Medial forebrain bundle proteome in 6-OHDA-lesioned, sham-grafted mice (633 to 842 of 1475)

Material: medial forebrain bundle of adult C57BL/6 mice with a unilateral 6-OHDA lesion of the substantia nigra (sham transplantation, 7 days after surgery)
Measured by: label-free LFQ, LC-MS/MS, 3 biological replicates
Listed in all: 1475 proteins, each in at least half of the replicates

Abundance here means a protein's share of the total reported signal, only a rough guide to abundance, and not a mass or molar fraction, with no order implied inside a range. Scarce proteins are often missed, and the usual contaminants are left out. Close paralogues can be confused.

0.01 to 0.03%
Symbol,Protein
Acat2,"Acetyl-CoA acetyltransferase, cytosolic"
Acot13,Acyl-coenzyme A thioesterase 13
Actr1a,Alpha-centractin
Acyp1,Acylphosphatase-1
Adam22,Disintegrin and metalloproteinase domain-containing protein 22
Add3,Gamma-adducin
Aldh1a1,Aldehyde dehydrogenase 1A1
Aldh9a1,4-trimethylaminobutyraldehyde dehydrogenase
Ap3b2,AP-3 complex subunit beta-2
Apoo,MICOS complex subunit Mic26
Arfgap1,ADP-ribosylation factor GTPase-activating protein 1
Arhgap1,Rho GTPase-activating protein 1
Arpc3,Actin-related protein 2/3 complex subunit 3
Atic,Bifunctional purine biosynthesis protein ATIC
Atp2b4,Plasma membrane calcium-transporting ATPase 4
Atxn10,Ataxin-10
Auh,"Methylglutaconyl-CoA hydratase, mitochondrial"
Baiap2,BAR/IMD domain-containing adapter protein 2
Blvra,Biliverdin reductase A
Cacybp,Calcyclin-binding protein
Camk2g,Calcium/calmodulin-dependent protein kinase type II subunit gamma
Cap2,Adenylyl cyclase-associated protein 2
Capn2,Calpain-2 catalytic subunit
Cdipt,CDP-diacylglycerol--inositol 3-phosphatidyltransferase
Cldn11,Claudin-11
Clta,Clathrin light chain A
Cops4,COP9 signalosome complex subunit 4
Cops6,COP9 signalosome complex subunit 6
Cox6a1,"Cytochrome c oxidase subunit 6A1, mitochondrial"
Cplx1,Complexin-1
Cryab,Alpha-crystallin B chain
Csnk2b,Casein kinase II subunit beta
Ctsb,Cathepsin B
Cyb5r3,NADH-cytochrome b5 reductase 3
Dars1,"Aspartate--tRNA ligase, cytoplasmic"
Ddx5,Probable ATP-dependent RNA helicase DDX5
Dhx9,ATP-dependent RNA helicase A
Dlg2,Disks large homolog 2
Dpp10,Inactive dipeptidyl peptidase 10
Eif4a2,Eukaryotic initiation factor 4A-II
Eif4h,Eukaryotic translation initiation factor 4H
Epn1,Epsin-1
Fis1,Mitochondrial fission 1 protein
Fkbp2,Peptidyl-prolyl cis-trans isomerase FKBP2
Fth1,Ferritin heavy chain
Fus,RNA-binding protein FUS
Gcsh,"Glycine cleavage system H protein, mitochondrial"
Gdap1,Ganglioside-induced differentiation-associated protein 1
Gmps,GMP synthase [glutamine-hydrolyzing]
Gna13,Guanine nucleotide-binding protein subunit alpha-13
Gnas,Guanine nucleotide-binding protein G(s) subunit alpha isoforms short
Gng12,Guanine nucleotide-binding protein G(I)/G(S)/G(O) subunit gamma-12
Gng3,Guanine nucleotide-binding protein G(I)/G(S)/G(O) subunit gamma-3
Gng7,Guanine nucleotide-binding protein G(I)/G(S)/G(O) subunit gamma-7
Gpd1l,Glycerol-3-phosphate dehydrogenase 1-like protein
Gpx4,Phospholipid hydroperoxide glutathione peroxidase GPX4
Grhpr,Glyoxylate reductase/hydroxypyruvate reductase
Gsta4,Glutathione S-transferase A4
H1-4,Histone H1.4
Hap1,Huntingtin-associated protein 1
Hibadh,"3-hydroxyisobutyrate dehydrogenase, mitochondrial"
Hmgb1,High mobility group protein B1
Hnrnpa1,Heterogeneous nuclear ribonucleoprotein A1
Hyou1,Hypoxia up-regulated protein 1
Iars2,"Isoleucine--tRNA ligase, mitochondrial"
Kcna2,Potassium voltage-gated channel subfamily A member 2
Kif21a,Kinesin-like protein KIF21A
Kif5b,Kinesin-1 heavy chain
Lin7a,Protein lin-7 homolog A
Lmna,Prelamin-A/C
Lmnb2,Lamin-B2
Lrpprc,"Leucine-rich PPR motif-containing protein, mitochondrial"
Lta4h,Leukotriene A-4 hydrolase
Lxn,Latexin
Macf1,"Microtubule-actin cross-linking factor 1, isoforms 1/2/3/4"
Mapre2,Microtubule-associated protein RP/EB family member 2
Me1,NADP-dependent malic enzyme
Mpc2,Mitochondrial pyruvate carrier 2
Mpi,Mannose-6-phosphate isomerase
Mtco1,Cytochrome c oxidase subunit 1
Mtfr1l,Mitochondrial fission regulator 1-like
Mtnd1,NADH-ubiquinone oxidoreductase chain 1
Mtnd4,NADH-ubiquinone oxidoreductase chain 4
Mtpn,Myotrophin
Myl6,Myosin light polypeptide 6
Myo1d,Unconventional myosin-Id
Naxd,ATP-dependent (S)-NAD(P)H-hydrate dehydratase
Ncam2,Neural cell adhesion molecule 2
Ncl,Nucleolin
Ndrg4,Protein NDRG4
Ndufa5,NADH dehydrogenase [ubiquinone] 1 alpha subcomplex subunit 5
Ndufa6,NADH dehydrogenase [ubiquinone] 1 alpha subcomplex subunit 6
Ndufb1,NADH dehydrogenase [ubiquinone] 1 beta subcomplex subunit 1
Ndufb8,"NADH dehydrogenase [ubiquinone] 1 beta subcomplex subunit 8, mitochondrial"
Ndufc2,NADH dehydrogenase [ubiquinone] 1 subunit C2
Nf1,Neurofibromin
Oat,"Ornithine aminotransferase, mitochondrial"
Ola1,Obg-like ATPase 1
Omg,Oligodendrocyte-myelin glycoprotein
Pabpc1,Polyadenylate-binding protein 1
Pals2,Protein PALS2
Pcbp2,Poly(rC)-binding protein 2
Pcyox1,Prenylcysteine oxidase 1
Pdcd6,Programmed cell death protein 6
Pdcd6ip,Programmed cell death 6-interacting protein
Pdhx,"Pyruvate dehydrogenase protein X component, mitochondrial"
Pi4ka,Phosphatidylinositol 4-kinase alpha
Pip4k2b,Phosphatidylinositol 5-phosphate 4-kinase type-2 beta
Pllp,Plasmolipin
Ppid,Peptidyl-prolyl cis-trans isomerase D
Prkaca,cAMP-dependent protein kinase catalytic subunit alpha
Prxl2a,Peroxiredoxin-like 2A
Psd3,PH and SEC7 domain-containing protein 3
Psma2,Proteasome subunit alpha type-2
Psma4,Proteasome subunit alpha type-4
Psmb1,Proteasome subunit beta type-1
Psmc2,26S proteasome regulatory subunit 7
Rab1a,Ras-related protein Rab-1A
Rap1a,Ras-related protein Rap-1A
Rap1gap,Rap1 GTPase-activating protein 1
Rap2b,Ras-related protein Rap-2b
Rcn2,Reticulocalbin-2
Rpl23,Large ribosomal subunit protein uL14
Rpl3,Large ribosomal subunit protein uL3
Rps18,Small ribosomal subunit protein uS13
Rps3,Small ribosomal subunit protein uS3
Rps3a,Small ribosomal subunit protein eS1
Rps4x,Small ribosomal subunit protein eS4
Rps8,Small ribosomal subunit protein eS8
S100b,Protein S100-B
Scamp1,Secretory carrier-associated membrane protein 1
Sfpq,"Splicing factor, proline- and glutamine-rich"
Sgta,Small glutamine-rich tetratricopeptide repeat-containing protein alpha
Sh3bgrl3,SH3 domain-binding glutamic acid-rich-like protein 3
Slc25a18,Mitochondrial glutamate carrier 2
Slc2a1,"Solute carrier family 2, facilitated glucose transporter member 1"
Slc44a1,Choline transporter-like protein 1
Slc6a17,Sodium-dependent neutral amino acid transporter SLC6A17
Slc8a2,Sodium/calcium exchanger 2
Syt2,Synaptotagmin-2
Tardbp,TAR DNA-binding protein 43
Tollip,Toll-interacting protein
Tpm1,Tropomyosin alpha-1 chain
Tspan7,Tetraspanin-7
Tst,Thiosulfate sulfurtransferase
Txnl1,Thioredoxin-like protein 1
Ube2d2/Ube2d3/Ube2d2b,Ubiquitin-conjugating enzyme E2 D2
Ubqln1,Ubiquilin-1
Ubqln2,Ubiquilin-2
Vapa,Vesicle-associated membrane protein-associated protein A
Vcl,Vinculin
Xpo1,Exportin-1
Yars1,"Tyrosine--tRNA ligase, cytoplasmic"

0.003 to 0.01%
Gene,Name
Actn4,Alpha-actinin-4
Adam23,Disintegrin and metalloproteinase domain-containing protein 23
Adk,Adenosine kinase
Agk,"Acylglycerol kinase, mitochondrial"
Ahi1,Jouberin
Ahsa1,Activator of 90 kDa heat shock protein ATPase homolog 1
Akap5,A-kinase anchor protein 5
Alg2,"Alpha-1,3/1,6-mannosyltransferase ALG2"
Anp32a,Acidic leucine-rich nuclear phosphoprotein 32 family member A
Arpc5l,Actin-related protein 2/3 complex subunit 5-like protein
Atox1,Copper transport protein ATOX1
Cdc37,Hsp90 co-chaperone Cdc37
Cdk5,Cyclin-dependent kinase 5
Comtd1,Catechol O-methyltransferase domain-containing protein 1
Cops7a,COP9 signalosome complex subunit 7a
Coro1b,Coronin-1B
Coro1c,Coronin-1C
Cpne6,Copine-6
Dbnl,Drebrin-like protein
Diras2,GTP-binding protein Di-Ras2
Dlg1,Disks large homolog 1
Eci1,"Enoyl-CoA delta isomerase 1, mitochondrial"
Eef1d,Elongation factor 1-delta
Gphn,Gephyrin
Grb2,Growth factor receptor-bound protein 2
Gria2,Glutamate receptor 2
Gsk3b,Glycogen synthase kinase-3 beta
Hagh,"Hydroxyacylglutathione hydrolase, mitochondrial"
Hnrnpm,Heterogeneous nuclear ribonucleoprotein M
Itpa,Inosine triphosphate pyrophosphatase
Kif2a,Kinesin-like protein KIF2A
Lgalsl,Galectin-related protein
Mtarc2,Mitochondrial amidoxime reducing component 2
Mtnd5,NADH-ubiquinone oxidoreductase chain 5
Myh9,Myosin-9
Ndrg3,Protein NDRG3
Ndufb6,NADH dehydrogenase [ubiquinone] 1 beta subcomplex subunit 6
Nono,Non-POU domain-containing octamer-binding protein
Nrxn3,Neurexin-3
Nutf2,Nuclear transport factor 2
Pafah1b3,Platelet-activating factor acetylhydrolase IB subunit alpha1
Pde10a,"cAMP and cAMP-inhibited cGMP 3',5'-cyclic phosphodiesterase 10A"
Pin1,Peptidyl-prolyl cis-trans isomerase NIMA-interacting 1
Pls3,Plastin-3
Ppa2,"Inorganic pyrophosphatase 2, mitochondrial"
Ppp3cb,Serine/threonine-protein phosphatase 2B catalytic subunit beta isoform
Ppp5c,Serine/threonine-protein phosphatase 5
Prkce,Protein kinase C epsilon type
Psmd2,26S proteasome non-ATPase regulatory subunit 2
Rnh1,Ribonuclease inhibitor
Septin2,Septin-2
Slc8a1,Sodium/calcium exchanger 1
Srcin1,SRC kinase signaling inhibitor 1
Tomm22,Mitochondrial import receptor subunit TOM22 homolog
Ttyh1,Protein tweety homolog 1
Uchl3/Uchl4,Ubiquitin carboxyl-terminal hydrolase isozyme L3
Usp9x,Ubiquitin carboxyl-terminal hydrolase 9X